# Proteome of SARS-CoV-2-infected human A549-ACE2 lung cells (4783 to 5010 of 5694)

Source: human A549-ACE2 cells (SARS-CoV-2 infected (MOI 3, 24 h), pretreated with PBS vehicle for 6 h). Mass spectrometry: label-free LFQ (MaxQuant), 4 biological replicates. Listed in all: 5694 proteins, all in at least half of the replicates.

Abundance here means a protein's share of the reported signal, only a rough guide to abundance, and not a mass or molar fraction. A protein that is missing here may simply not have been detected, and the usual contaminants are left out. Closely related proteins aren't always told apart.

4783. CNPY4, Protein canopy homolog 4: 15 ppm
4784. RPAP1, RNA polymerase II-associated protein 1: 15 ppm
4785. CHUK, Inhibitor of nuclear factor kappa-B kinase subunit alpha: 15 ppm
4786. ACSL1, Long-chain-fatty-acid--CoA ligase 1: 15 ppm
4787. GLUD2, Glutamate dehydrogenase 2, mitochondrial: 15 ppm
4788. PRR12, Proline-rich protein 12: 15 ppm
4789. ARID4B, AT-rich interactive domain-containing protein 4B: 15 ppm
4790. SGPP1, Sphingosine-1-phosphate phosphatase 1: 15 ppm
4791. VWA8, von Willebrand factor A domain-containing protein 8: 15 ppm
4792. C2orf69, Mitochondrial protein C2orf69: 15 ppm
4793. DAPK3, Death-associated protein kinase 3: 15 ppm
4794. PANK4, 4'-phosphopantetheine phosphatase: 15 ppm
4795. POLR3A, DNA-directed RNA polymerase III subunit RPC1: 15 ppm
4796. TRAPPC8, Trafficking protein particle complex subunit 8: 15 ppm
4797. TAF6, Transcription initiation factor TFIID subunit 6: 15 ppm
4798. PTBP2, Polypyrimidine tract-binding protein 2: 15 ppm
4799. MT-ND1, NADH-ubiquinone oxidoreductase chain 1: 15 ppm
4800. PLCG2, 1-phosphatidylinositol 4,5-bisphosphate phosphodiesterase gamma-2: 15 ppm
4801. INTS1, Integrator complex subunit 1: 15 ppm
4802. WDR73, Integrator complex assembly factor WDR73: 15 ppm
4803. MCCC1, Methylcrotonoyl-CoA carboxylase subunit alpha, mitochondrial: 15 ppm
4804. PON3, Serum paraoxonase/lactonase 3: 15 ppm
4805. ZNF143, Zinc finger protein 143: 15 ppm
4806. VMA12, Vacuolar ATPase assembly protein VMA12: 15 ppm
4807. SMYD2, N-lysine methyltransferase SMYD2: 15 ppm
4808. NCS1, Neuronal calcium sensor 1: 15 ppm
4809. CEACAM6, Cell adhesion molecule CEACAM6: 15 ppm
4810. KMT2D, Histone-lysine N-methyltransferase 2D: 15 ppm
4811. MYO19, Unconventional myosin-XIX: 15 ppm
4812. INTS9, Integrator complex subunit 9: 15 ppm
4813. CHID1, Chitinase domain-containing protein 1: 15 ppm
4814. FBXL18, F-box/LRR-repeat protein 18: 15 ppm
4815. GALNT14, Polypeptide N-acetylgalactosaminyltransferase 14: 15 ppm
4816. PEX13, Peroxisomal membrane protein PEX13: 15 ppm
4817. POLR3E, DNA-directed RNA polymerase III subunit RPC5: 15 ppm
4818. SEMA3C, Semaphorin-3C: 15 ppm
4819. YAF2, YY1-associated factor 2: 15 ppm
4820. ZDHHC13, Palmitoyltransferase ZDHHC13: 15 ppm
4821. METTL2B/METTL2A, tRNA N(3)-cytidine methyltransferase METTL2B: 15 ppm
4822. UBXN7, UBX domain-containing protein 7: 15 ppm
4823. ZNF574, Zinc finger protein 574: 15 ppm
4824. HIF1AN, Hypoxia-inducible factor 1-alpha inhibitor: 15 ppm
4825. PTPRM, Receptor-type tyrosine-protein phosphatase mu: 15 ppm
4826. ANKRD17, Ankyrin repeat domain-containing protein 17: 15 ppm
4827. ID1, DNA-binding protein inhibitor ID-1: 15 ppm
4828. LPCAT3, Lysophospholipid acyltransferase 5: 15 ppm
4829. HSD17B7, 3-keto-steroid reductase/17-beta-hydroxysteroid dehydrogenase 7: 15 ppm
4830. GOSR2, Golgi SNAP receptor complex member 2: 15 ppm
4831. RIPK2, Receptor-interacting serine/threonine-protein kinase 2: 15 ppm
4832. CNTNAP3/CNTNAP3B, Contactin-associated protein-like 3: 15 ppm
4833. ARMCX3, Armadillo repeat-containing X-linked protein 3: 15 ppm
4834. PTRH1, Peptidyl-tRNA hydrolase: 14 ppm
4835. GPRIN3, G protein-regulated inducer of neurite outgrowth 3: 14 ppm
4836. LRRC41, Leucine-rich repeat-containing protein 41: 14 ppm
4837. ERICH5, Glutamate-rich protein 5: 14 ppm
4838. TRAPPC2L, Trafficking protein particle complex subunit 2-like protein: 14 ppm
4839. F8A1, 40-kDa huntingtin-associated protein: 14 ppm
4840. PPFIBP2, Liprin-beta-2: 14 ppm
4841. PHC2, Polyhomeotic-like protein 2: 14 ppm
4842. KIF20A, Kinesin-like protein KIF20A: 14 ppm
4843. EIF4EBP2, Eukaryotic translation initiation factor 4E-binding protein 2: 14 ppm
4844. TOP3A, DNA topoisomerase 3-alpha: 14 ppm
4845. NSUN4, 5-cytosine rRNA methyltransferase NSUN4: 14 ppm
4846. PCBD2, Pterin-4-alpha-carbinolamine dehydratase 2: 14 ppm
4847. WIZ, Protein Wiz: 14 ppm
4848. NEU1, Sialidase-1: 14 ppm
4849. THNSL1, Threonine synthase-like 1: 14 ppm
4850. FOXJ3, Forkhead box protein J3: 14 ppm
4851. RDH13, Retinol dehydrogenase 13: 14 ppm
4852. FIBP, Acidic fibroblast growth factor intracellular-binding protein: 14 ppm
4853. AKAP17A, A-kinase anchor protein 17A: 14 ppm
4854. RRM2B, Ribonucleoside-diphosphate reductase subunit M2 B: 14 ppm
4855. LRCH3, DISP complex protein LRCH3: 14 ppm
4856. BAG4, BAG family molecular chaperone regulator 4: 14 ppm
4857. EPHB4, Ephrin type-B receptor 4: 14 ppm
4858. ARHGEF2, Rho guanine nucleotide exchange factor 2: 14 ppm
4859. CPEB4, Cytoplasmic polyadenylation element-binding protein 4: 14 ppm
4860. FAM177A1, Protein FAM177A1: 14 ppm
4861. SLC25A15, Mitochondrial ornithine transporter 1: 14 ppm
4862. PPM1H, Protein phosphatase 1H: 14 ppm
4863. MLLT3, Protein AF-9: 14 ppm
4864. C1orf122, Uncharacterized protein C1orf122: 14 ppm
4865. SLBP, Histone RNA hairpin-binding protein: 14 ppm
4866. OSBPL11, Oxysterol-binding protein-related protein 11: 14 ppm
4867. COG8, Conserved oligomeric Golgi complex subunit 8: 14 ppm
4868. USP13, Ubiquitin carboxyl-terminal hydrolase 13: 14 ppm
4869. DICER1, Endoribonuclease Dicer: 14 ppm
4870. ASAP1, Arf-GAP with SH3 domain, ANK repeat and PH domain-containing protein 1: 14 ppm
4871. CFAP20, Cilia- and flagella-associated protein 20: 14 ppm
4872. BORCS5, BLOC-1-related complex subunit 5: 14 ppm
4873. MAN1A2, Mannosyl-oligosaccharide 1,2-alpha-mannosidase IB: 14 ppm
4874. CHD3, Chromodomain-helicase-DNA-binding protein 3: 14 ppm
4875. INTS2, Integrator complex subunit 2: 14 ppm
4876. RNGTT, mRNA-capping enzyme: 14 ppm
4877. UBXN8, UBX domain-containing protein 8: 14 ppm
4878. WWOX, WW domain-containing oxidoreductase: 14 ppm
4879. GCC1, GRIP and coiled-coil domain-containing protein 1: 14 ppm
4880. LPGAT1, Acyl-CoA:lysophosphatidylglycerol acyltransferase 1: 14 ppm
4881. PCDH9, Protocadherin-9: 14 ppm
4882. POM121, Nuclear envelope pore membrane protein POM 121: 14 ppm
4883. CENPF, Centromere protein F: 14 ppm
4884. HIRIP3, HIRA-interacting protein 3: 14 ppm
4885. SNF8, Vacuolar-sorting protein SNF8: 14 ppm
4886. POMK, Protein O-mannose kinase: 14 ppm
4887. NAA40, N-alpha-acetyltransferase 40: 14 ppm
4888. CKAP2, Cytoskeleton-associated protein 2: 14 ppm
4889. PRRC2B, Protein PRRC2B: 14 ppm
4890. ALG3, Dol-P-Man:Man(5)GlcNAc(2)-PP-Dol alpha-1,3-mannosyltransferase: 14 ppm
4891. KAT7, Histone acetyltransferase KAT7: 14 ppm
4892. DCP1B, mRNA-decapping enzyme 1B: 14 ppm
4893. PBX1, Pre-B-cell leukemia transcription factor 1: 14 ppm
4894. MGAT1, Alpha-1,3-mannosyl-glycoprotein 2-beta-N-acetylglucosaminyltransferase: 14 ppm
4895. RIOK1, Serine/threonine-protein kinase RIO1: 14 ppm
4896. ALG11, GDP-Man:Man(3)GlcNAc(2)-PP-Dol alpha-1,2-mannosyltransferase: 14 ppm
4897. TNPO2, Transportin-2: 14 ppm
4898. AP5S1, AP-5 complex subunit sigma-1: 14 ppm
4899. EIF4ENIF1, Eukaryotic translation initiation factor 4E transporter: 14 ppm
4900. CCDC59, Thyroid transcription factor 1-associated protein 26: 14 ppm
4901. KIF1C, Kinesin-like protein KIF1C: 14 ppm
4902. ARHGEF11, Rho guanine nucleotide exchange factor 11: 14 ppm
4903. C18orf32, UPF0729 protein C18orf32: 14 ppm
4904. MFN1, Mitofusin-1: 14 ppm
4905. RAMAC, RNA guanine-N7 methyltransferase activating subunit: 14 ppm
4906. MFSD1, Lysosomal dipeptide transporter MFSD1: 14 ppm
4907. RASA1, Ras GTPase-activating protein 1: 14 ppm
4908. HFE, Hereditary hemochromatosis protein: 14 ppm
4909. KLHL11, Kelch-like protein 11: 14 ppm
4910. DOCK1, Dedicator of cytokinesis protein 1: 14 ppm
4911. THTPA, Thiamine-triphosphatase: 14 ppm
4912. TRAPPC11, Trafficking protein particle complex subunit 11: 14 ppm
4913. ZNF148, Zinc finger protein 148: 14 ppm
4914. WDR70, WD repeat-containing protein 70: 14 ppm
4915. SLC67A1, Solute carrier family 67 member A1: 14 ppm
4916. VPS11, Vacuolar protein sorting-associated protein 11 homolog: 14 ppm
4917. PKP4, Plakophilin-4: 14 ppm
4918. MALT1, Mucosa-associated lymphoid tissue lymphoma translocation protein 1: 14 ppm
4919. TFCP2, Alpha-globin transcription factor CP2: 14 ppm
4920. KIF3A, Kinesin-like protein KIF3A: 14 ppm
4921. NOM1, Nucleolar MIF4G domain-containing protein 1: 14 ppm
4922. MUC5B, Mucin-5B: 14 ppm
4923. DLGAP5, Disks large-associated protein 5: 14 ppm
4924. ASF1B, Histone chaperone ASF1B: 14 ppm
4925. SULT1A1/SULT1A2, Sulfotransferase 1A1: 14 ppm
4926. ALKBH2, DNA oxidative demethylase ALKBH2: 14 ppm
4927. GCDH, Glutaryl-CoA dehydrogenase, mitochondrial: 14 ppm
4928. TENT4B, Terminal nucleotidyltransferase 4B: 14 ppm
4929. DOCK9, Dedicator of cytokinesis protein 9: 14 ppm
4930. METTL15, 12S rRNA N(4)-cytidine methyltransferase METTL15: 14 ppm
4931. CEP43, Centrosomal protein 43: 14 ppm
4932. LMF2, Lipase maturation factor 2: 14 ppm
4933. STK32C, Serine/threonine-protein kinase 32C: 14 ppm
4934. PRUNE1, Exopolyphosphatase PRUNE1: 14 ppm
4935. RAPGEF6, Rap guanine nucleotide exchange factor 6: 14 ppm
4936. TRMT1, tRNA (guanine(26)-N(2))-dimethyltransferase: 14 ppm
4937. EMC10, ER membrane protein complex subunit 10: 13 ppm
4938. VPS50, Syndetin: 13 ppm
4939. DMAP1, DNA methyltransferase 1-associated protein 1: 13 ppm
4940. RANBP9, Ran-binding protein 9: 13 ppm
4941. PPP2R5A, Serine/threonine-protein phosphatase 2A 56 kDa regulatory subunit alpha isoform: 13 ppm
4942. ATG2A, Autophagy-related protein 2 homolog A: 13 ppm
4943. MRPL34, Large ribosomal subunit protein bL34m: 13 ppm
4944. KMT2B, Histone-lysine N-methyltransferase 2B: 13 ppm
4945. PPCDC, Phosphopantothenoylcysteine decarboxylase: 13 ppm
4946. NOTCH2, Neurogenic locus notch homolog protein 2: 13 ppm
4947. MT-CYB, Cytochrome b: 13 ppm
4948. ANKRD2, Ankyrin repeat domain-containing protein 2: 13 ppm
4949. RFC1, Replication factor C subunit 1: 13 ppm
4950. TSPYL5, Testis-specific Y-encoded-like protein 5: 13 ppm
4951. BORCS7, BLOC-1-related complex subunit 7: 13 ppm
4952. LYSMD2, LysM and putative peptidoglycan-binding domain-containing protein 2: 13 ppm
4953. KIF2C, Kinesin-like protein KIF2C: 13 ppm
4954. NCK2, Cytoplasmic protein NCK2: 13 ppm
4955. RNF19A, E3 ubiquitin-protein ligase RNF19A: 13 ppm
4956. CTU2, Cytoplasmic tRNA 2-thiolation protein 2: 13 ppm
4957. INTS12, Integrator complex subunit 12: 13 ppm
4958. TANK, TRAF family member-associated NF-kappa-B activator: 13 ppm
4959. TTC33, Tetratricopeptide repeat protein 33: 13 ppm
4960. ATG2B, Autophagy-related protein 2 homolog B: 13 ppm
4961. MAPK8, Mitogen-activated protein kinase 8: 13 ppm
4962. HERC1, Probable E3 ubiquitin-protein ligase HERC1: 13 ppm
4963. MED22, Mediator of RNA polymerase II transcription subunit 22: 13 ppm
4964. MCEE, Methylmalonyl-CoA epimerase, mitochondrial: 13 ppm
4965. UNK, RING finger protein unkempt homolog: 13 ppm
4966. ZNF592, Zinc finger protein 592: 13 ppm
4967. QPCTL, Glutaminyl-peptide cyclotransferase-like protein: 13 ppm
4968. PHF14, PHD finger protein 14: 13 ppm
4969. ELP4, Elongator complex protein 4: 13 ppm
4970. USP16, Ubiquitin carboxyl-terminal hydrolase 16: 13 ppm
4971. PRKRIP1, PRKR-interacting protein 1: 13 ppm
4972. CDK5RAP1, Mitochondrial tRNA methylthiotransferase CDK5RAP1: 13 ppm
4973. MAPT, Microtubule-associated protein tau: 13 ppm
4974. ATG13, Autophagy-related protein 13: 13 ppm
4975. NF2, Merlin: 13 ppm
4976. ALKBH1, Nucleic acid dioxygenase ALKBH1: 13 ppm
4977. ANGPTL4, Angiopoietin-related protein 4: 13 ppm
4978. CUEDC2, CUE domain-containing protein 2: 13 ppm
4979. RPP21, Ribonuclease P protein subunit p21: 13 ppm
4980. TGFB1I1, Transforming growth factor beta-1-induced transcript 1 protein: 13 ppm
4981. LBH, Protein LBH: 13 ppm
4982. NECAP1, Adaptin ear-binding coat-associated protein 1: 13 ppm
4983. BRD7, Bromodomain-containing protein 7: 13 ppm
4984. MCM3AP, Germinal-center associated nuclear protein: 13 ppm
4985. SCML2, Sex comb on midleg-like protein 2: 13 ppm
4986. NADSYN1, Glutamine-dependent NAD(+) synthetase: 13 ppm
4987. ARID1B, AT-rich interactive domain-containing protein 1B: 13 ppm
4988. DNLZ, DNL-type zinc finger protein: 13 ppm
4989. CDH17, Cadherin-17: 13 ppm
4990. STAT2, Signal transducer and activator of transcription 2: 13 ppm
4991. RIN1, Ras and Rab interactor 1: 13 ppm
4992. TSEN54, tRNA-splicing endonuclease subunit Sen54: 13 ppm
4993. ARHGEF12, Rho guanine nucleotide exchange factor 12: 13 ppm
4994. MED19, Mediator of RNA polymerase II transcription subunit 19: 13 ppm
4995. TAMM41, Phosphatidate cytidylyltransferase, mitochondrial: 13 ppm
4996. ADGRG6, Adhesion G-protein coupled receptor G6: 13 ppm
4997. WBP4, WW domain-binding protein 4: 13 ppm
4998. ERCC3, General transcription and DNA repair factor IIH helicase/translocase subunit XPB: 13 ppm
4999. GPCPD1, Glycerophosphocholine phosphodiesterase GPCPD1: 13 ppm
5000. NEMP1, Nuclear envelope integral membrane protein 1: 13 ppm
5001. BECN1, Beclin-1: 13 ppm
5002. ALDH5A1, Succinate-semialdehyde dehydrogenase, mitochondrial: 13 ppm
5003. SAMD1, Sterile alpha motif domain-containing protein 1: 13 ppm
5004. HEATR6, HEAT repeat-containing protein 6: 13 ppm
5005. ABCB10, ATP-binding cassette sub-family B member 10, mitochondrial: 13 ppm
5006. XPO4, Exportin-4: 13 ppm
5007. DNAJC21, DnaJ homolog subfamily C member 21: 13 ppm
5008. RSBN1L, Lysine-specific demethylase RSBN1L: 13 ppm
5009. RAB2B, Ras-related protein Rab-2B: 13 ppm
5010. GRK6, G protein-coupled receptor kinase 6: 13 ppm